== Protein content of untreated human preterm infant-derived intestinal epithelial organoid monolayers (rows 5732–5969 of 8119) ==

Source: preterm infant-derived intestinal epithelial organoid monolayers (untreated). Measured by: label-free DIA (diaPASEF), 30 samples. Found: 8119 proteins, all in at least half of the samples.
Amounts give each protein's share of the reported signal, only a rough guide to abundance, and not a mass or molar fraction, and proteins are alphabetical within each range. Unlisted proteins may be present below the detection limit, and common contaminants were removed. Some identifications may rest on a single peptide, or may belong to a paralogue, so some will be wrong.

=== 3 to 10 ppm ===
{"Gene name": "AATF", "Description": "Protein AATF"}
{"Gene name": "ABHD17B", "Description": "Alpha/beta hydrolase domain-containing protein 17B"}
{"Gene name": "ABI2", "Description": "Abl interactor 2"}
{"Gene name": "ADO", "Description": "2-aminoethanethiol dioxygenase"}
{"Gene name": "AFF4", "Description": "AF4/FMR2 family member 4"}
{"Gene name": "AGAP3", "Description": "Arf-GAP with GTPase, ANK repeat and PH domain-containing protein 3"}
{"Gene name": "AGMO", "Description": "Alkylglycerol monooxygenase"}
{"Gene name": "AHDC1", "Description": "Transcription factor Gibbin"}
{"Gene name": "ALKBH7", "Description": "Alpha-ketoglutarate-dependent dioxygenase alkB homolog 7, mitochondrial"}
{"Gene name": "ANO1", "Description": "Anoctamin-1"}
{"Gene name": "AP4B1", "Description": "AP-4 complex subunit beta-1"}
{"Gene name": "ARFGEF3", "Description": "Brefeldin A-inhibited guanine nucleotide-exchange protein 3"}
{"Gene name": "ARHGAP4", "Description": "Rho GTPase-activating protein 4"}
{"Gene name": "ARHGEF37", "Description": "Rho guanine nucleotide exchange factor 37"}
{"Gene name": "ASB9", "Description": "Ankyrin repeat and SOCS box protein 9"}
{"Gene name": "ATG2B", "Description": "Autophagy-related protein 2 homolog B"}
{"Gene name": "BLNK", "Description": "B-cell linker protein"}
{"Gene name": "BMS1", "Description": "Ribosome biogenesis protein BMS1 homolog"}
{"Gene name": "BORCS6", "Description": "BLOC-1-related complex subunit 6"}
{"Gene name": "CABLES1", "Description": "CDK5 and ABL1 enzyme substrate 1"}
{"Gene name": "CALCOCO2", "Description": "Calcium-binding and coiled-coil domain-containing protein 2"}
{"Gene name": "CASP9", "Description": "Caspase-9"}
{"Gene name": "CBLB", "Description": "E3 ubiquitin-protein ligase CBL-B"}
{"Gene name": "CCDC12", "Description": "Coiled-coil domain-containing protein 12"}
{"Gene name": "CCNT1", "Description": "Cyclin-T1"}
{"Gene name": "CD99", "Description": "CD99 antigen"}
{"Gene name": "CDC14A", "Description": "Dual specificity protein phosphatase CDC14A"}
{"Gene name": "CDK2", "Description": "Cyclin-dependent kinase 2"}
{"Gene name": "CENPC", "Description": "Centromere protein C"}
{"Gene name": "CHCHD4", "Description": "Mitochondrial intermembrane space import and assembly protein 40"}
{"Gene name": "CHD1", "Description": "Chromodomain-helicase-DNA-binding protein 1"}
{"Gene name": "CIAO2B", "Description": "Cytosolic iron-sulfur assembly component 2B"}
{"Gene name": "CIR1", "Description": "Corepressor interacting with RBPJ 1"}
{"Gene name": "CLDN23", "Description": "Claudin-23"}
{"Gene name": "CMTR2", "Description": "Cap-specific mRNA (nucleoside-2'-O-)-methyltransferase 2"}
{"Gene name": "CNKSR3", "Description": "Connector enhancer of kinase suppressor of ras 3"}
{"Gene name": "CNOT4", "Description": "CCR4-NOT transcription complex subunit 4"}
{"Gene name": "COA5", "Description": "Cytochrome c oxidase assembly factor 5"}
{"Gene name": "CRADD", "Description": "Death domain-containing protein CRADD"}
{"Gene name": "CRLF3", "Description": "Cytokine receptor-like factor 3"}
{"Gene name": "CTNNAL1", "Description": "Alpha-catulin"}
{"Gene name": "CUL9", "Description": "Cullin-9"}
{"Gene name": "CYP2J2", "Description": "Cytochrome P450 2J2"}
{"Gene name": "CYP4F2", "Description": "Cytochrome P450 4F2"}
{"Gene name": "DCAF13", "Description": "DDB1- and CUL4-associated factor 13"}
{"Gene name": "DCAF5", "Description": "DDB1- and CUL4-associated factor 5"}
{"Gene name": "DCBLD1", "Description": "Discoidin, CUB and LCCL domain-containing protein 1"}
{"Gene name": "DDX50", "Description": "ATP-dependent RNA helicase DDX50"}
{"Gene name": "DOK1", "Description": "Docking protein 1"}
{"Gene name": "DOK4", "Description": "Docking protein 4"}
{"Gene name": "DUSP12", "Description": "Dual specificity protein phosphatase 12"}
{"Gene name": "EHMT1", "Description": "Histone-lysine N-methyltransferase EHMT1"}
{"Gene name": "EIF4E3", "Description": "Eukaryotic translation initiation factor 4E type 3"}
{"Gene name": "EPC1", "Description": "Enhancer of polycomb homolog 1"}
{"Gene name": "EPM2AIP1", "Description": "EPM2A-interacting protein 1"}
{"Gene name": "ERCC3", "Description": "General transcription and DNA repair factor IIH helicase/translocase subunit XPB"}
{"Gene name": "EVI2B", "Description": "Protein EVI2B"}
{"Gene name": "EXOSC8", "Description": "Exosome complex component RRP43"}
{"Gene name": "FAM110C", "Description": "Protein FAM110C"}
{"Gene name": "FAM32A", "Description": "Protein FAM32A"}
{"Gene name": "FBXL18", "Description": "F-box/LRR-repeat protein 18"}
{"Gene name": "FBXW5", "Description": "F-box/WD repeat-containing protein 5"}
{"Gene name": "FHIP1A", "Description": "FHF complex subunit HOOK-interacting protein 1A"}
{"Gene name": "FHIP2B", "Description": "FHF complex subunit HOOK-interacting protein 2B"}
{"Gene name": "FNBP4", "Description": "Formin-binding protein 4"}
{"Gene name": "FUNDC1", "Description": "FUN14 domain-containing protein 1"}
{"Gene name": "FZD5", "Description": "Frizzled-5"}
{"Gene name": "GALNT10", "Description": "Polypeptide N-acetylgalactosaminyltransferase 10"}
{"Gene name": "GATC", "Description": "Glutamyl-tRNA(Gln) amidotransferase subunit C, mitochondrial"}
{"Gene name": "GJB3", "Description": "Gap junction beta-3 protein"}
{"Gene name": "GLE1", "Description": "mRNA export factor GLE1"}
{"Gene name": "GLTP", "Description": "Glycolipid transfer protein"}
{"Gene name": "GMEB1", "Description": "Glucocorticoid modulatory element-binding protein 1"}
{"Gene name": "GMPR", "Description": "GMP reductase 1"}
{"Gene name": "GPR108", "Description": "Protein GPR108"}
{"Gene name": "GPS2", "Description": "G protein pathway suppressor 2"}
{"Gene name": "GSDMA", "Description": "Gasdermin-A"}
{"Gene name": "HIKESHI", "Description": "Protein Hikeshi"}
{"Gene name": "HLA-F", "Description": "HLA class I histocompatibility antigen, alpha chain F"}
{"Gene name": "HMCES", "Description": "Abasic site processing protein HMCES"}
{"Gene name": "HMGN4", "Description": "High mobility group nucleosome-binding domain-containing protein 4"}
{"Gene name": "HPS6", "Description": "BLOC-2 complex member HPS6"}
{"Gene name": "HSF1", "Description": "Heat shock factor protein 1"}
{"Gene name": "IBTK", "Description": "Inhibitor of Bruton tyrosine kinase"}
{"Gene name": "IFI16", "Description": "Gamma-interferon-inducible protein 16"}
{"Gene name": "INTS15", "Description": "Integrator complex subunit 15"}
{"Gene name": "INTS9", "Description": "Integrator complex subunit 9"}
{"Gene name": "KCNK6", "Description": "Potassium channel subfamily K member 6"}
{"Gene name": "KDM1B", "Description": "Lysine-specific histone demethylase 2"}
{"Gene name": "KDM4C", "Description": "Lysine-specific demethylase 4C"}
{"Gene name": "KDM6A", "Description": "Lysine-specific demethylase 6A"}
{"Gene name": "KRR1", "Description": "KRR1 small subunit processome component homolog"}
{"Gene name": "LARP1B", "Description": "La-related protein 1B"}
{"Gene name": "LDLRAP1", "Description": "Low density lipoprotein receptor adapter protein 1"}
{"Gene name": "LIG4", "Description": "DNA ligase 4"}
{"Gene name": "LIPG", "Description": "Endothelial lipase"}
{"Gene name": "LLGL1", "Description": "Lethal(2) giant larvae protein homolog 1"}
{"Gene name": "LLPH", "Description": "Protein LLP homolog"}
{"Gene name": "LPAR5", "Description": "Lysophosphatidic acid receptor 5"}
{"Gene name": "LSM1", "Description": "U6 snRNA-associated Sm-like protein LSm1"}
{"Gene name": "MAEA", "Description": "E3 ubiquitin-protein transferase MAEA"}
{"Gene name": "MAP2K6", "Description": "Dual specificity mitogen-activated protein kinase kinase 6"}
{"Gene name": "MAP3K7", "Description": "Mitogen-activated protein kinase kinase kinase 7"}
{"Gene name": "MCM6", "Description": "DNA replication licensing factor MCM6"}
{"Gene name": "MED1", "Description": "Mediator of RNA polymerase II transcription subunit 1"}
{"Gene name": "MEN1", "Description": "Menin"}
{"Gene name": "MIGA2", "Description": "Mitoguardin 2"}
{"Gene name": "MRS2", "Description": "Magnesium transporter MRS2 homolog, mitochondrial"}
{"Gene name": "MTFR1", "Description": "Mitochondrial fission regulator 1"}
{"Gene name": "MTMR10", "Description": "Myotubularin-related protein 10"}
{"Gene name": "MTMR3", "Description": "Phosphatidylinositol-3,5-bisphosphate 3-phosphatase MTMR3"}
{"Gene name": "MTNAP1", "Description": "Mitochondrial nucleoid-associated protein 1"}
{"Gene name": "MTO1", "Description": "5-taurinomethyluridine-[tRNA] synthase subunit MTO1, mitochondrial"}
{"Gene name": "MUC3B", "Description": "Mucin-3B"}
{"Gene name": "N4BP1", "Description": "NEDD4-binding protein 1"}
{"Gene name": "NAALADL2", "Description": "Inactive N-acetylated-alpha-linked acidic dipeptidase-like protein 2"}
{"Gene name": "NEDD9", "Description": "Enhancer of filamentation 1"}
{"Gene name": "NFKBIE", "Description": "NF-kappa-B inhibitor epsilon"}
{"Gene name": "NFXL1", "Description": "NF-X1-type zinc finger protein NFXL1"}
{"Gene name": "NHEJ1", "Description": "Non-homologous end-joining factor 1"}
{"Gene name": "NOL7", "Description": "U3 small nucleolar RNA-associated protein NOL7"}
{"Gene name": "ORC3", "Description": "Origin recognition complex subunit 3"}
{"Gene name": "OSGEPL1", "Description": "tRNA N6-adenosine threonylcarbamoyltransferase, mitochondrial"}
{"Gene name": "OXR1", "Description": "Oxidation resistance protein 1"}
{"Gene name": "PACS2", "Description": "Phosphofurin acidic cluster sorting protein 2"}
{"Gene name": "PALD1", "Description": "Paladin"}
{"Gene name": "PAN3", "Description": "PAN2-PAN3 deadenylation complex subunit PAN3"}
{"Gene name": "PAOX", "Description": "Peroxisomal N(1)-acetyl-spermine/spermidine oxidase"}
{"Gene name": "PDSS1", "Description": "All trans-polyprenyl-diphosphate synthase PDSS1"}
{"Gene name": "PEMT", "Description": "Phosphatidylethanolamine N-methyltransferase"}
{"Gene name": "PEX11G", "Description": "Peroxisomal membrane protein 11C"}
{"Gene name": "PHAX", "Description": "Phosphorylated adapter RNA export protein"}
{"Gene name": "PHF3", "Description": "PHD finger protein 3"}
{"Gene name": "PHLDB1", "Description": "Pleckstrin homology-like domain family B member 1"}
{"Gene name": "PIGL", "Description": "N-acetylglucosaminyl-phosphatidylinositol de-N-acetylase"}
{"Gene name": "PLCB4", "Description": "1-phosphatidylinositol 4,5-bisphosphate phosphodiesterase beta-4"}
{"Gene name": "PLEKHA3", "Description": "Pleckstrin homology domain-containing family A member 3"}
{"Gene name": "POLB", "Description": "DNA polymerase beta"}
{"Gene name": "POMGNT2", "Description": "Protein O-linked-mannose beta-1,4-N-acetylglucosaminyltransferase 2"}
{"Gene name": "PPARG", "Description": "Peroxisome proliferator-activated receptor gamma"}
{"Gene name": "PPCDC", "Description": "Phosphopantothenoylcysteine decarboxylase"}
{"Gene name": "PPHLN1", "Description": "Periphilin-1"}
{"Gene name": "PPT1", "Description": "Palmitoyl-protein thioesterase 1"}
{"Gene name": "PRTFDC1", "Description": "Phosphoribosyltransferase domain-containing protein 1"}
{"Gene name": "PUS7", "Description": "Pseudouridylate synthase 7 homolog"}
{"Gene name": "PXK", "Description": "PX domain-containing protein kinase-like protein"}
{"Gene name": "QSOX2", "Description": "Sulfhydryl oxidase 2"}
{"Gene name": "RAB11FIP4", "Description": "Rab11 family-interacting protein 4"}
{"Gene name": "RALGPS1", "Description": "Ras-specific guanine nucleotide-releasing factor RalGPS1"}
{"Gene name": "RALGPS2", "Description": "Ras-specific guanine nucleotide-releasing factor RalGPS2"}
{"Gene name": "RAP1GAP", "Description": "Rap1 GTPase-activating protein 1"}
{"Gene name": "RASA2", "Description": "Ras GTPase-activating protein 2"}
{"Gene name": "RBFA", "Description": "Putative ribosome-binding factor A, mitochondrial"}
{"Gene name": "RC3H1", "Description": "Roquin-1"}
{"Gene name": "RERE", "Description": "Arginine-glutamic acid dipeptide repeats protein"}
{"Gene name": "RFC2", "Description": "Replication factor C subunit 2"}
{"Gene name": "RFC5", "Description": "Replication factor C subunit 5"}
{"Gene name": "RFK", "Description": "Riboflavin kinase"}
{"Gene name": "RGP1", "Description": "RAB6A-GEF complex partner protein 2"}
{"Gene name": "RHOU", "Description": "Rho-related GTP-binding protein RhoU"}
{"Gene name": "RIMOC1", "Description": "RAB7A-interacting MON1-CCZ1 complex subunit 1"}
{"Gene name": "RND3", "Description": "Rho-related GTP-binding protein RhoE"}
{"Gene name": "RNF214", "Description": "RING finger protein 214"}
{"Gene name": "RNPC3", "Description": "RNA-binding region-containing protein 3"}
{"Gene name": "SCEL", "Description": "Sciellin"}
{"Gene name": "SDSL", "Description": "Serine dehydratase-like"}
{"Gene name": "SETD7", "Description": "Histone-lysine N-methyltransferase SETD7"}
{"Gene name": "SETD9", "Description": "SET domain-containing protein 9"}
{"Gene name": "SFSWAP", "Description": "Splicing factor, suppressor of white-apricot homolog"}
{"Gene name": "SFT2D2", "Description": "Vesicle transport protein SFT2B"}
{"Gene name": "SH2B1", "Description": "SH2B adapter protein 1"}
{"Gene name": "SLC12A6", "Description": "Solute carrier family 12 member 6"}
{"Gene name": "SLC16A13", "Description": "Monocarboxylate transporter 13"}
{"Gene name": "SLC25A36", "Description": "Solute carrier family 25 member 36"}
{"Gene name": "SLC2A9", "Description": "Solute carrier family 2, facilitated glucose transporter member 9"}
{"Gene name": "SLC38A1", "Description": "Sodium-coupled neutral amino acid symporter 1"}
{"Gene name": "SLC52A2", "Description": "Solute carrier family 52, riboflavin transporter, member 2"}
{"Gene name": "SLC9A2", "Description": "Sodium/hydrogen exchanger 2"}
{"Gene name": "SLC9A8", "Description": "Sodium/hydrogen exchanger 8"}
{"Gene name": "SMYD3", "Description": "Histone-lysine N-methyltransferase SMYD3"}
{"Gene name": "SNCA", "Description": "Alpha-synuclein"}
{"Gene name": "SNIP1", "Description": "Smad nuclear-interacting protein 1"}
{"Gene name": "SP3", "Description": "Transcription factor Sp3"}
{"Gene name": "SP6", "Description": "Transcription factor Sp6"}
{"Gene name": "SPAG4", "Description": "Sperm-associated antigen 4 protein"}
{"Gene name": "SPECC1", "Description": "Cytospin-B"}
{"Gene name": "STK25", "Description": "Serine/threonine-protein kinase 25"}
{"Gene name": "SUGP1", "Description": "SURP and G-patch domain-containing protein 1"}
{"Gene name": "SULF2", "Description": "Extracellular sulfatase Sulf-2"}
{"Gene name": "SUZ12", "Description": "Polycomb protein SUZ12"}
{"Gene name": "SYF2", "Description": "Pre-mRNA-splicing factor SYF2"}
{"Gene name": "TANK", "Description": "TRAF family member-associated NF-kappa-B activator"}
{"Gene name": "TBC1D1", "Description": "TBC1 domain family member 1"}
{"Gene name": "TBC1D13", "Description": "TBC1 domain family member 13"}
{"Gene name": "TBC1D20", "Description": "TBC1 domain family member 20"}
{"Gene name": "TBC1D22B", "Description": "TBC1 domain family member 22B"}
{"Gene name": "TCF20", "Description": "Transcription factor 20"}
{"Gene name": "TDG", "Description": "G/T mismatch-specific thymine DNA glycosylase"}
{"Gene name": "TEAD1", "Description": "Transcriptional enhancer factor TEF-1"}
{"Gene name": "TECPR2", "Description": "Tectonin beta-propeller repeat-containing protein 2"}
{"Gene name": "TEF", "Description": "Thyrotroph embryonic factor"}
{"Gene name": "TENT5A", "Description": "Terminal nucleotidyltransferase 5A"}
{"Gene name": "TGFA", "Description": "Protransforming growth factor alpha"}
{"Gene name": "TGFBRAP1", "Description": "Transforming growth factor-beta receptor-associated protein 1"}
{"Gene name": "TMEM267", "Description": "Transmembrane protein 267"}
{"Gene name": "TMOD1", "Description": "Tropomodulin-1"}
{"Gene name": "TMUB2", "Description": "Transmembrane and ubiquitin-like domain-containing protein 2"}
{"Gene name": "TOB2", "Description": "Protein Tob2"}
{"Gene name": "TPK1", "Description": "Thiamine pyrophosphokinase 1"}
{"Gene name": "TRADD", "Description": "Tumor necrosis factor receptor type 1-associated DEATH domain protein"}
{"Gene name": "TRAF4", "Description": "TNF receptor-associated factor 4"}
{"Gene name": "TRAPPC6A", "Description": "Trafficking protein particle complex subunit 6A"}
{"Gene name": "TRIM27", "Description": "Zinc finger protein RFP"}
{"Gene name": "TRIM36", "Description": "E3 ubiquitin-protein ligase TRIM36"}
{"Gene name": "TRUB1", "Description": "Pseudouridylate synthase TRUB1"}
{"Gene name": "TSKU", "Description": "Tsukushi"}
{"Gene name": "TTC13", "Description": "Tetratricopeptide repeat protein 13"}
{"Gene name": "TTC17", "Description": "Tetratricopeptide repeat protein 17"}
{"Gene name": "TUSC3", "Description": "Dolichyl-diphosphooligosaccharide--protein glycosyltransferase subunit TUSC3"}
{"Gene name": "TWSG1", "Description": "Twisted gastrulation protein homolog 1"}
{"Gene name": "UBE2Q1", "Description": "Ubiquitin-conjugating enzyme E2 Q1"}
{"Gene name": "UBL7", "Description": "Ubiquitin-like protein 7"}
{"Gene name": "USP48", "Description": "Ubiquitin carboxyl-terminal hydrolase 48"}
{"Gene name": "USP54", "Description": "Ubiquitin carboxyl-terminal hydrolase 54"}
{"Gene name": "UTP18", "Description": "U3 small nucleolar RNA-associated protein 18 homolog"}
{"Gene name": "UTP4", "Description": "U3 small nucleolar RNA-associated protein 4 homolog"}
{"Gene name": "UVRAG", "Description": "UV radiation resistance-associated gene protein"}
{"Gene name": "VIPR1", "Description": "Vasoactive intestinal polypeptide receptor 1"}
{"Gene name": "VMA22", "Description": "Vacuolar ATPase assembly protein VMA22"}
{"Gene name": "VSIR", "Description": "V-type immunoglobulin domain-containing suppressor of T-cell activation"}
{"Gene name": "WDR45", "Description": "WD repeat domain phosphoinositide-interacting protein 4"}
{"Gene name": "WDR59", "Description": "GATOR2 complex protein WDR59"}
{"Gene name": "WDR7", "Description": "WD repeat-containing protein 7"}
{"Gene name": "XPO5", "Description": "Exportin-5"}
{"Gene name": "ZBTB8OS", "Description": "Protein archease"}
{"Gene name": "ZDHHC12", "Description": "Palmitoyltransferase ZDHHC12"}
{"Gene name": "ZER1", "Description": "Protein zer-1 homolog"}
{"Gene name": "ZFX/ZFY", "Description": "Zinc finger X-chromosomal protein"}